C1QB – Adiponectin A in Cavia porcellus

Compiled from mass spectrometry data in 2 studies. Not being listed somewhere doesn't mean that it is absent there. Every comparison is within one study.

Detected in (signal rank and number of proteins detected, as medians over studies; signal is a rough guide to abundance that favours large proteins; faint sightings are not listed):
• cochlea; no. 350 of 1300 (1 study)
• sclera; no. 2700 of 6100 (1 study)
• choroid; no. 3500 of 6700 (1 study)